## IMMT, MICOS complex subunit MIC60, Chlorocebus sabaeus

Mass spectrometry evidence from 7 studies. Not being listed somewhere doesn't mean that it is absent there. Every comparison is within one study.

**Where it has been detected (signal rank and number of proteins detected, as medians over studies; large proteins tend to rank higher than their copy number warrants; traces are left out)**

* Vero E6 cells | rank 240 of 5100 (2 studies, 79 to 410)
* COS-7 cells | rank 300 of 7900 (1 study)
* Vero E6 cells (Chlorocebus sabaeus with Severe acute respiratory syndrome coronavirus 2) | rank 350 of 2900 (6 studies, 130 to 400)